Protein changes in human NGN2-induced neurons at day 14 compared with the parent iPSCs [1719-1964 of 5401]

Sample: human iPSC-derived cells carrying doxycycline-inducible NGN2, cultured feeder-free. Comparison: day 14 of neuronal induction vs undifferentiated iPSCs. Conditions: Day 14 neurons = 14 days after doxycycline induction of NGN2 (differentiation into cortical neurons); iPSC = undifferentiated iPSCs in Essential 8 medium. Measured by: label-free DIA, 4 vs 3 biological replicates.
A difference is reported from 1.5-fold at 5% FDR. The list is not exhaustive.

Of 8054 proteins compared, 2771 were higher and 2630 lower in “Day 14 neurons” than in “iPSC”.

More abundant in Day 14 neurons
* SDSL (Serine dehydratase-like) [Q96GA7] | 5.1-fold, 4/4 agree
* CHCHD6 (MICOS complex subunit MIC25) [Q9BRQ6] | 5.1-fold, 4/4 agree
* NEK7 (Serine/threonine-protein kinase Nek7) [Q8TDX7] | 5.1-fold, 4/4 agree
* LGALS3BP (Galectin-3-binding protein) [Q08380] | 5.1-fold, 4/4 agree
* HOMER3 (Homer protein homolog 3) [Q9NSC5] | 5.1-fold, 4/4 agree
* PYGB (Glycogen phosphorylase, brain form) [P11216] | 5.1-fold, 4/4 agree
* MAPK10 (Mitogen-activated protein kinase 10) [P53779] | 5.1-fold, 4/4 agree
* POMT1 (Protein O-mannosyl-transferase 1) [Q9Y6A1] | 5.1-fold, 4/4 agree
* TOR2A (Torsin-2A) [Q5JU69] | 5.1-fold, 4/4 agree
* PCDH11X (Protocadherin-11 X-linked) [Q9BZA7] | 5.1-fold, 4/4 agree
* SHTN1 (Shootin-1) [A0MZ66] | 5-fold, 4/4 agree
* GAA (Lysosomal alpha-glucosidase) [P10253] | 5-fold, 4/4 agree
* PLBD2 (Putative phospholipase B-like 2) [Q8NHP8] | 5-fold, 4/4 agree
* MINDY1 (Ubiquitin carboxyl-terminal hydrolase MINDY-1) [Q8N5J2] | 5-fold, 4/4 agree
* INPP5F (Phosphatidylinositide phosphatase SAC2) [Q9Y2H2] | 5-fold, 4/4 agree
* PDPK1 (3-phosphoinositide-dependent protein kinase 1) [O15530] | 5-fold, 4/4 agree
* TMEM120B (Transmembrane protein 120B) [A0PK00] | 5-fold, 4/4 agree
* B3GAT3 (Galactosylgalactosylxylosylprotein 3-beta-glucuronosyltransferase 3) [O94766] | 5-fold, 4/4 agree
* DOCK11 (Dedicator of cytokinesis protein 11) [Q5JSL3] | 5-fold, 4/4 agree
* CAMK2B (Calcium/calmodulin-dependent protein kinase type II subunit beta) [Q13554] | 5-fold, 4/4 agree
* STX7 (Syntaxin-7) [O15400] | 5-fold, 4/4 agree
* EML2 (Echinoderm microtubule-associated protein-like 2) [O95834] | 4.9-fold, 4/4 agree
* FAM171A1 (Protein FAM171A1) [Q5VUB5] | 4.9-fold, 4/4 agree
* ARL6IP5 (PRA1 family protein 3) [O75915] | 4.9-fold, 4/4 agree
* HABP4 (Intracellular hyaluronan-binding protein 4) [Q5JVS0] | 4.9-fold, 4/4 agree
* AGPAT4 (1-acyl-sn-glycerol-3-phosphate acyltransferase delta) [Q9NRZ5] | 4.9-fold, 4/4 agree
* HPCAL1 (Hippocalcin-like protein 1) [P37235] | 4.9-fold, 4/4 agree
* IDH2 (Isocitrate dehydrogenase [NADP], mitochondrial) [P48735] | 4.9-fold, 4/4 agree
* APOOL (MICOS complex subunit MIC27) [Q6UXV4] | 4.9-fold, 4/4 agree
* PTPRS (Receptor-type tyrosine-protein phosphatase S) [Q13332] | 4.9-fold, 4/4 agree
* TSPYL4 (Testis-specific Y-encoded-like protein 4) [Q9UJ04] | 4.8-fold, 4/4 agree
* SLC35E2B (Solute carrier family 35 member E2B) [P0CK96] | 4.8-fold, 4/4 agree
* ZNF358 (Zinc finger protein 358) [Q9NW07] | 4.8-fold, 4/4 agree
* GNAQ (Guanine nucleotide-binding protein G(q) subunit alpha) [P50148] | 4.8-fold, 4/4 agree
* ATP2B1 (Plasma membrane calcium-transporting ATPase 1) [P20020] | 4.8-fold, 4/4 agree
* FHL1 (Four and a half LIM domains protein 1) [Q13642] | 4.7-fold, 4/4 agree
* RAB4B (Ras-related protein Rab-4B) [P61018] | 4.7-fold, 4/4 agree
* NECAP1 (Adaptin ear-binding coat-associated protein 1) [Q8NC96] | 4.7-fold, 4/4 agree
* CAP2 (Adenylyl cyclase-associated protein 2) [P40123] | 4.7-fold, 4/4 agree
* RABEP1 (Rab GTPase-binding effector protein 1) [Q15276] | 4.7-fold, 4/4 agree
* UNC13A (Protein unc-13 homolog A) [Q9UPW8] | 4.7-fold, 4/4 agree
* TUBA1A (Tubulin alpha-1A chain) [Q71U36] | 4.7-fold, 4/4 agree
* PACS1 (Phosphofurin acidic cluster sorting protein 1) [Q6VY07] | 4.7-fold, 4/4 agree
* GNG4 (Guanine nucleotide-binding protein G(I)/G(S)/G(O) subunit gamma-4) [P50150] | 4.7-fold, 4/4 agree
* CDS2 (Phosphatidate cytidylyltransferase 2) [O95674] | 4.7-fold, 4/4 agree
* PFKM (ATP-dependent 6-phosphofructokinase, muscle type) [P08237] | 4.7-fold, 4/4 agree
* LINGO1 (Leucine-rich repeat and immunoglobulin-like domain-containing nogo receptor-interacting protein 1) [Q96FE5] | 4.7-fold, 4/4 agree
* ARSF (Arylsulfatase F) [P54793] | 4.7-fold, 4/4 agree
* MYO9A (Unconventional myosin-IXa) [B2RTY4] | 4.7-fold, 4/4 agree
* SNX11 (Sorting nexin-11) [Q9Y5W9] | 4.7-fold, 4/4 agree
* DYNC1H1 (Cytoplasmic dynein 1 heavy chain 1) [Q14204] | 4.6-fold, 4/4 agree
* CYRIA (CYFIP-related Rac1 interactor A) [Q9H0Q0] | 4.6-fold, 4/4 agree
* GDAP2 (Ganglioside-induced differentiation-associated protein 2) [Q9NXN4] | 4.6-fold, 4/4 agree
* PCBP3 (Poly(rC)-binding protein 3) [P57721] | 4.6-fold, 4/4 agree
* DYNC1LI2 (Cytoplasmic dynein 1 light intermediate chain 2) [O43237] | 4.6-fold, 4/4 agree
* ZNF428 (Zinc finger protein 428) [Q96B54] | 4.6-fold, 4/4 agree
* TGFB1 (Transforming growth factor beta-1 proprotein) [P01137] | 4.6-fold, 4/4 agree
* PIP4P1 (Type 1 phosphatidylinositol 4,5-bisphosphate 4-phosphatase) [Q86T03] | 4.6-fold, 4/4 agree
* EFNA5 (Ephrin-A5) [P52803] | 4.6-fold, 4/4 agree
* PLCL2 (Inactive phospholipase C-like protein 2) [Q9UPR0] | 4.6-fold, 4/4 agree
* TTC28 (Tetratricopeptide repeat protein 28) [Q96AY4] | 4.6-fold, 4/4 agree
* CFAP410 (Cilia- and flagella-associated protein 410) [O43822] | 4.5-fold, 4/4 agree
* SMAP2 (Stromal membrane-associated protein 2) [Q8WU79] | 4.5-fold, 4/4 agree
* FAM168A (Protein FAM168A) [Q92567] | 4.5-fold, 4/4 agree
* BPGM (Bisphosphoglycerate mutase) [P07738] | 4.5-fold, 4/4 agree
* SLC25A46 (Mitochondrial outer membrane protein SLC25A46) [Q96AG3] | 4.5-fold, 4/4 agree
* ARSB (Arylsulfatase B) [P15848] | 4.5-fold, 4/4 agree
* SPIRE1 (Protein spire homolog 1) [Q08AE8] | 4.5-fold, 4/4 agree
* ALDH2 (Aldehyde dehydrogenase, mitochondrial) [P05091] | 4.5-fold, 4/4 agree
* FAM174A (Membrane protein FAM174A) [Q8TBP5] | 4.5-fold, 4/4 agree
* TUB (Tubby protein homolog) [P50607] | 4.5-fold, 4/4 agree
* TCEAL3 (Transcription elongation factor A protein-like 3) [Q969E4] | 4.5-fold, 4/4 agree
* LNPEP (Leucyl-cystinyl aminopeptidase) [Q9UIQ6] | 4.5-fold, 4/4 agree
* RADIL (Ras-associating and dilute domain-containing protein) [Q96JH8] | 4.5-fold, 4/4 agree
* CBLB (E3 ubiquitin-protein ligase CBL-B) [Q13191] | 4.4-fold, 4/4 agree
* PLXNA1 (Plexin-A1) [Q9UIW2] | 4.4-fold, 4/4 agree
* PRKACB (cAMP-dependent protein kinase catalytic subunit beta) [P22694] | 4.4-fold, 4/4 agree
* BCLAF3 (BCLAF1 and THRAP3 family member 3) [A2AJT9] | 4.4-fold, 4/4 agree
* CRTC1 (CREB-regulated transcription coactivator 1) [Q6UUV9] | 4.4-fold, 4/4 agree
* IRGQ (Immunity-related GTPase family Q protein) [Q8WZA9] | 4.4-fold, 4/4 agree
* FPGT (Fucose-1-phosphate guanylyltransferase) [O14772] | 4.4-fold, 4/4 agree
* PHAF1 (Phagosome assembly factor 1) [Q9BSU1] | 4.4-fold, 4/4 agree
* CCDC93 (Coiled-coil domain-containing protein 93) [Q567U6] | 4.4-fold, 4/4 agree
* PLA2G15 (Lysosomal phospholipase A and acyltransferase) [Q8NCC3] | 4.4-fold, 4/4 agree
* PIK3C2B (Phosphatidylinositol 4-phosphate 3-kinase C2 domain-containing subunit beta) [O00750] | 4.4-fold, 4/4 agree
* CAMK4 (Calcium/calmodulin-dependent protein kinase type IV) [Q16566] | 4.4-fold, 4/4 agree
* EML1 (Echinoderm microtubule-associated protein-like 1) [O00423] | 4.4-fold, 4/4 agree
* DPYSL3 (Dihydropyrimidinase-related protein 3) [Q14195] | 4.4-fold, 4/4 agree
* DNAJC5 (DnaJ homolog subfamily C member 5) [Q9H3Z4] | 4.3-fold, 4/4 agree
* TMCC1 (Transmembrane and coiled-coil domains protein 1) [O94876] | 4.3-fold, 4/4 agree
* CLTB (Clathrin light chain B) [P09497] | 4.3-fold, 4/4 agree
* MAPK3 (Mitogen-activated protein kinase 3) [P27361] | 4.3-fold, 4/4 agree
* MAN2A2 (Alpha-mannosidase 2x) [P49641] | 4.3-fold, 4/4 agree
* RAB33A (Ras-related protein Rab-33A) [Q14088] | 4.3-fold, 4/4 agree
* PPIP5K1 (Inositol hexakisphosphate and diphosphoinositol-pentakisphosphate kinase 1) [Q6PFW1] | 4.3-fold, 4/4 agree
* AADAT (Kynurenine/alpha-aminoadipate aminotransferase, mitochondrial) [Q8N5Z0] | 4.3-fold, 4/4 agree
* TBC1D10B (TBC1 domain family member 10B) [Q4KMP7] | 4.3-fold, 4/4 agree
* CTSB (Cathepsin B) [P07858] | 4.3-fold, 4/4 agree
* TP53I11 (Tumor protein p53-inducible protein 11) [O14683] | 4.3-fold, 4/4 agree
* AKT1 (RAC-alpha serine/threonine-protein kinase) [P31749] | 4.3-fold, 4/4 agree
* FHIT (Bis(5'-adenosyl)-triphosphatase) [P49789] | 4.3-fold, 4/4 agree
* PPM1H (Protein phosphatase 1H) [Q9ULR3] | 4.3-fold, 4/4 agree
* PHETA1 (Sesquipedalian-1) [Q8N4B1] | 4.3-fold, 4/4 agree
* CASZ1 (Zinc finger protein castor homolog 1) [Q86V15] | 4.3-fold, 4/4 agree
* ZNF512 (Zinc finger protein 512) [Q96ME7] | 4.3-fold, 4/4 agree

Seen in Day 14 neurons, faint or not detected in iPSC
* ADSS1 (Adenylosuccinate synthetase isozyme 1) [Q8N142] | 4/4 replicates
* RGS3 (Regulator of G-protein signaling 3) [P49796] | 4/4 replicates
* HMGCLL1 (3-hydroxy-3-methylglutaryl-CoA lyase, cytoplasmic) [Q8TB92] | 4/4 replicates
* RELN (Reelin) [P78509] | 4/4 replicates
* INSM1 (Insulinoma-associated protein 1) [Q01101] | 4/4 replicates
* IQSEC3 (IQ motif and SEC7 domain-containing protein 3) [Q9UPP2] | 4/4 replicates
* SPIRE2 (Protein spire homolog 2) [Q8WWL2] | 4/4 replicates
* PPP2R2B (Serine/threonine-protein phosphatase 2A 55 kDa regulatory subunit B beta isoform) [Q00005] | 4/4 replicates
* CALHM5 (Calcium homeostasis modulator protein 5) [Q8N5C1] | 4/4 replicates
* RNF150 (RING finger protein 150) [Q9ULK6] | 4/4 replicates
* MAPK11 (Mitogen-activated protein kinase 11) [Q15759] | 4/4 replicates
* RBL2 (Retinoblastoma-like protein 2) [Q08999] | 4/4 replicates
* LRP1B (Low-density lipoprotein receptor-related protein 1B) [Q9NZR2] | 4/4 replicates
* AGAP2 (Arf-GAP with GTPase, ANK repeat and PH domain-containing protein 2) [Q99490] | 4/4 replicates
* MXRA7 (Matrix-remodeling-associated protein 7) [P84157] | 4/4 replicates
* MAP3K10 (Mitogen-activated protein kinase kinase kinase 10) [Q02779] | 4/4 replicates
* GUCY1A2 (Guanylate cyclase soluble subunit alpha-2) [P33402] | 4/4 replicates
* METTL22 (Methyltransferase-like protein 22) [Q9BUU2] | 4/4 replicates
* ZNF536 (Zinc finger protein 536) [O15090] | 4/4 replicates
* LRFN5 (Leucine-rich repeat and fibronectin type-III domain-containing protein 5) [Q96NI6] | 4/4 replicates
* APBB3 (Amyloid-beta A4 precursor protein-binding family B member 3) [O95704] | 4/4 replicates
* CUEDC1 (CUE domain-containing protein 1) [Q9NWM3] | 4/4 replicates
* TREX1 (Three-prime repair exonuclease 1) [Q9NSU2] | 4/4 replicates
* BBS7 (BBSome complex member BBS7) [Q8IWZ6] | 4/4 replicates
* SLC7A14 (Solute carrier family 7 member 14) [Q8TBB6] | 4/4 replicates
* FST (Follistatin) [P19883] | 4/4 replicates
* ARNT2 (Aryl hydrocarbon receptor nuclear translocator 2) [Q9HBZ2] | 4/4 replicates
* NMNAT3 (Nicotinamide/nicotinic acid mononucleotide adenylyltransferase 3) [Q96T66] | 4/4 replicates
* FAM241A (Uncharacterized protein FAM241A) [Q8N8J7] | 4/4 replicates
* PLPPR4 (Phospholipid phosphatase-related protein type 4) [Q7Z2D5] | 4/4 replicates
* ZBTB16 (Zinc finger and BTB domain-containing protein 16) [Q05516] | 4/4 replicates
* AKAP6 (A-kinase anchor protein 6) [Q13023] | 4/4 replicates
* PKNOX2 (Homeobox protein PKNOX2) [Q96KN3] | 4/4 replicates
* FRMPD4 (FERM and PDZ domain-containing protein 4) [Q14CM0] | 4/4 replicates
* ZNF160 (Zinc finger protein 160) [Q9HCG1] | 4/4 replicates
* JAG2 (Protein jagged-2) [Q9Y219] | 4/4 replicates

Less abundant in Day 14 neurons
* PPP2R5A (Serine/threonine-protein phosphatase 2A 56 kDa regulatory subunit alpha isoform) [Q15172] | 3.6-fold, 4/4 agree
* DIMT1 (Dimethyladenosine transferase) [Q9UNQ2] | 3.6-fold, 4/4 agree
* LRP4 (Low-density lipoprotein receptor-related protein 4) [O75096] | 3.6-fold, 4/4 agree
* NCAPD2 (Condensin complex subunit 1) [Q15021] | 3.6-fold, 4/4 agree
* UBXN4 (UBX domain-containing protein 4) [Q92575] | 3.6-fold, 4/4 agree
* BAZ1A (Bromodomain adjacent to zinc finger domain protein 1A) [Q9NRL2] | 3.6-fold, 4/4 agree
* HDAC7 (Histone deacetylase 7) [Q8WUI4] | 3.6-fold, 2/2 agree
* CFAP298 (Cilia- and flagella-associated protein 298) [P57076] | 3.6-fold, 4/4 agree
* WASF2 (Actin-binding protein WASF2) [Q9Y6W5] | 3.6-fold, 4/4 agree
* ADAM17 (Disintegrin and metalloproteinase domain-containing protein 17) [P78536] | 3.6-fold, 4/4 agree
* RBM27 (RNA-binding protein 27) [Q9P2N5] | 3.6-fold, 4/4 agree
* ZCCHC8 (Zinc finger CCHC domain-containing protein 8) [Q6NZY4] | 3.6-fold, 4/4 agree
* EBNA1BP2 (Probable rRNA-processing protein EBP2) [Q99848] | 3.6-fold, 4/4 agree
* SOX13 (Transcription factor SOX-13) [Q9UN79] | 3.6-fold, 4/4 agree
* PASK (PAS domain-containing serine/threonine-protein kinase) [Q96RG2] | 3.6-fold, 4/4 agree
* TSR1 (Pre-rRNA-processing protein TSR1 homolog) [Q2NL82] | 3.6-fold, 4/4 agree
* PLEKHG4B (Pleckstrin homology domain-containing family G member 4B) [Q96PX9] | 3.6-fold, 2/2 agree
* RPS19 (Small ribosomal subunit protein eS19) [P39019] | 3.6-fold, 4/4 agree
* BUD23 (18S rRNA (guanine-N(7))-methyltransferase) [O43709] | 3.6-fold, 4/4 agree
* NOA1 (Nitric oxide-associated protein 1) [Q8NC60] | 3.5-fold, 4/4 agree
* SERPINH1 (Serpin H1) [P50454] | 3.5-fold, 4/4 agree
* CHEK2 (Serine/threonine-protein kinase Chk2) [O96017] | 3.5-fold, 4/4 agree
* GPN3 (GPN-loop GTPase 3) [Q9UHW5] | 3.5-fold, 4/4 agree
* CETN3 (Centrin-3) [O15182] | 3.5-fold, 4/4 agree
* BRD2 (Bromodomain-containing protein 2) [P25440] | 3.5-fold, 4/4 agree
* TCOF1 (Treacle protein) [Q13428] | 3.5-fold, 4/4 agree
* HMGCR (3-hydroxy-3-methylglutaryl-coenzyme A reductase) [P04035] | 3.5-fold, 4/4 agree
* EZR (Ezrin) [P15311] | 3.5-fold, 4/4 agree
* CYB5A (Cytochrome b5) [P00167] | 3.5-fold, 4/4 agree
* CAPN15 (Calpain-15) [O75808] | 3.5-fold, 2/2 agree
* TAGLN2 (Transgelin-2) [P37802] | 3.5-fold, 4/4 agree
* POLR2F (DNA-directed RNA polymerases I, II, and III subunit RPABC2) [P61218] | 3.5-fold, 3/3 agree
* PIBF1 (Progesterone-induced-blocking factor 1) [Q8WXW3] | 3.5-fold, 4/4 agree
* NR3C1 (Glucocorticoid receptor) [P04150] | 3.5-fold, 2/2 agree
* POLA1 (DNA polymerase alpha catalytic subunit) [P09884] | 3.5-fold, 4/4 agree
* ZNRD2 (Protein ZNRD2) [O60232] | 3.5-fold, 4/4 agree
* SATB2 (DNA-binding protein SATB2) [Q9UPW6] | 3.5-fold, 4/4 agree
* NLE1 (Notchless protein homolog 1) [Q9NVX2] | 3.5-fold, 4/4 agree
* PLOD2 (Procollagen-lysine,2-oxoglutarate 5-dioxygenase 2) [O00469] | 3.5-fold, 4/4 agree
* SLC1A3 (Excitatory amino acid transporter 1) [P43003] | 3.5-fold, 4/4 agree
* ABHD4 ((Lyso)-N-acylphosphatidylethanolamine lipase) [Q8TB40] | 3.5-fold, 3/3 agree
* ATR (Serine/threonine-protein kinase ATR) [Q13535] | 3.5-fold, 4/4 agree
* C5orf22 (UPF0489 protein C5orf22) [Q49AR2] | 3.5-fold, 4/4 agree
* CCDC117 (Coiled-coil domain-containing protein 117) [Q8IWD4] | 3.5-fold, 4/4 agree
* MGST1 (Microsomal glutathione S-transferase 1) [P10620] | 3.5-fold, 4/4 agree
* RPS28 (Small ribosomal subunit protein eS28) [P62857] | 3.5-fold, 4/4 agree
* LAMC1 (Laminin subunit gamma-1) [P11047] | 3.5-fold, 4/4 agree
* ZYX (Zyxin) [Q15942] | 3.5-fold, 4/4 agree
* EXOSC9 (Exosome complex component RRP45) [Q06265] | 3.5-fold, 4/4 agree
* PRRC2C (Protein PRRC2C) [Q9Y520] | 3.4-fold, 4/4 agree
* NOL12 (Nucleolar protein 12) [Q9UGY1] | 3.4-fold, 4/4 agree
* KIAA1671 (Uncharacterized protein KIAA1671) [Q9BY89] | 3.4-fold, 4/4 agree
* PPP1R12A (Protein phosphatase 1 regulatory subunit 12A) [O14974] | 3.4-fold, 4/4 agree
* ZMYM1 (Zinc finger MYM-type protein 1) [Q5SVZ6] | 3.4-fold, 4/4 agree
* PRORP (Mitochondrial ribonuclease P catalytic subunit) [O15091] | 3.4-fold, 4/4 agree
* POMP (Proteasome maturation protein) [Q9Y244] | 3.4-fold, 3/3 agree
* UTRN (Utrophin) [P46939] | 3.4-fold, 4/4 agree
* MRPL34 (Large ribosomal subunit protein bL34m) [Q9BQ48] | 3.4-fold, 4/4 agree
* PTBP1 (Polypyrimidine tract-binding protein 1) [P26599] | 3.4-fold, 4/4 agree
* RACGAP1 (Rac GTPase-activating protein 1) [Q9H0H5] | 3.4-fold, 4/4 agree
* MMP24 (Matrix metalloproteinase-24) [Q9Y5R2] | 3.4-fold, 2/2 agree
* DRG1 (Developmentally-regulated GTP-binding protein 1) [Q9Y295] | 3.4-fold, 4/4 agree
* GATAD2A (Transcriptional repressor p66-alpha) [Q86YP4] | 3.4-fold, 4/4 agree
* SHROOM3 (Protein Shroom3) [Q8TF72] | 3.4-fold, 3/3 agree
* ZNF813 (Zinc finger protein 813) [Q6ZN06] | 3.4-fold, 2/2 agree
* POLA2 (DNA polymerase alpha subunit B) [Q14181] | 3.4-fold, 4/4 agree
* EOGT (EGF domain-specific O-linked N-acetylglucosamine transferase) [Q5NDL2] | 3.4-fold, 4/4 agree
* STXBP4 (Syntaxin-binding protein 4) [Q6ZWJ1] | 3.4-fold, 4/4 agree
* GSDMD (Gasdermin-D) [P57764] | 3.4-fold, 2/2 agree
* MORF4L2 (Mortality factor 4-like protein 2) [Q15014] | 3.4-fold, 4/4 agree
* TTC4 (Tetratricopeptide repeat protein 4) [O95801] | 3.4-fold, 4/4 agree
* DDX47 (Probable ATP-dependent RNA helicase DDX47) [Q9H0S4] | 3.4-fold, 4/4 agree
* CCDC8 (Coiled-coil domain-containing protein 8) [Q9H0W5] | 3.4-fold, 4/4 agree
* SNUPN (Snurportin-1) [O95149] | 3.4-fold, 3/3 agree
* ADI1 (Acireductone dioxygenase) [Q9BV57] | 3.4-fold, 4/4 agree
* CCNH (Cyclin-H) [P51946] | 3.4-fold, 4/4 agree
* PRC1 (Protein regulator of cytokinesis 1) [O43663] | 3.3-fold, 4/4 agree
* TRIM56 (E3 ubiquitin-protein ligase TRIM56) [Q9BRZ2] | 3.3-fold, 4/4 agree
* MORF4L1 (Mortality factor 4-like protein 1) [Q9UBU8] | 3.3-fold, 4/4 agree
* SLC16A1 (Monocarboxylate transporter 1) [P53985] | 3.3-fold, 4/4 agree
* ISG20L2 (Interferon-stimulated 20 kDa exonuclease-like 2) [Q9H9L3] | 3.3-fold, 4/4 agree
* OBI1 (ORC ubiquitin ligase 1) [Q5W0B1] | 3.3-fold, 4/4 agree
* NOL7 (U3 small nucleolar RNA-associated protein NOL7) [Q9UMY1] | 3.3-fold, 4/4 agree
* WDR33 (pre-mRNA 3' end processing protein WDR33) [Q9C0J8] | 3.3-fold, 4/4 agree
* OTUD4 (OTU domain-containing protein 4) [Q01804] | 3.3-fold, 4/4 agree
* MSH2 (DNA mismatch repair protein Msh2) [P43246] | 3.3-fold, 4/4 agree
* HYPK (Huntingtin-interacting protein K) [Q9NX55] | 3.3-fold, 4/4 agree
* KIF4A (Chromosome-associated kinesin KIF4A) [O95239] | 3.3-fold, 4/4 agree
* CEP131 (Centrosomal protein of 131 kDa) [Q9UPN4] | 3.3-fold, 4/4 agree
* SYF2 (Pre-mRNA-splicing factor SYF2) [O95926] | 3.3-fold, 4/4 agree
* GINS1 (DNA replication complex GINS protein PSF1) [Q14691] | 3.3-fold, 3/3 agree
* MAD2L1 (Mitotic spindle assembly checkpoint protein MAD2A) [Q13257] | 3.3-fold, 4/4 agree
* CENPE (Centromere-associated protein E) [Q02224] | 3.3-fold, 2/2 agree
* TPM1 (Tropomyosin alpha-1 chain) [P09493] | 3.3-fold, 4/4 agree
* RSL24D1 (Probable ribosome biogenesis protein RLP24) [Q9UHA3] | 3.3-fold, 4/4 agree
* EXOSC8 (Exosome complex component RRP43) [Q96B26] | 3.3-fold, 4/4 agree
* KHDC4 (KH homology domain-containing protein 4) [Q7Z7F0] | 3.3-fold, 4/4 agree
* NOM1 (Nucleolar MIF4G domain-containing protein 1) [Q5C9Z4] | 3.3-fold, 4/4 agree
* EIF4G1 (Eukaryotic translation initiation factor 4 gamma 1) [Q04637] | 3.3-fold, 4/4 agree
* YBX1 (Y-box-binding protein 1) [P67809] | 3.3-fold, 4/4 agree
* DNMT1 (DNA (cytosine-5)-methyltransferase 1) [P26358] | 3.3-fold, 4/4 agree
* TRMT1 (tRNA (guanine(26)-N(2))-dimethyltransferase) [Q9NXH9] | 3.3-fold, 4/4 agree
* ALDOC (Fructose-bisphosphate aldolase C) [P09972] | 3.3-fold, 4/4 agree
* TMOD3 (Tropomodulin-3) [Q9NYL9] | 3.3-fold, 4/4 agree
* PKD2 (Polycystin-2) [Q13563] | 3.3-fold, 3/3 agree